SAOUHSC_02840, L-serine deaminase, Staphylococcus aureus

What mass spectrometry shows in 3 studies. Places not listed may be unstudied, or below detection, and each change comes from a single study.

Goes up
* Staphylococcus aureus NCTC 8325 cells grown in B medium | sorafenib-resistant isolate (3rd) vs wild type | 2.1-fold (n=4)
* Staphylococcus aureus USA300 JE2 strains grown in Mueller-Hinton broth | monensin-resistant mutant 1 vs susceptible parent strain | 1.6-fold (n=2)
* Staphylococcus aureus USA300 JE2 strains grown in Mueller-Hinton broth | monensin-resistant mutant 3 vs susceptible parent strain | 2.3-fold (n=2)
* Staphylococcus aureus USA300 JE2 strains grown in Mueller-Hinton broth | monensin-resistant mutant 4 vs susceptible parent strain | 1.4-fold (n=2)

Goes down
* Staphylococcus aureus NCTC 8325 cultures in exponential growth phase | 0.39 µM I16 vs DMSO, exponential phase | 1.8-fold (n=3)
* Staphylococcus aureus NCTC 8325 cultures in exponential growth phase | 3.13 µM I16 vs DMSO, exponential phase | 2.6-fold (n=3)
* Staphylococcus aureus NCTC 8325 cultures in stationary growth phase | 0.39 µM I16 vs DMSO, stationary phase | 1.9-fold (n=3)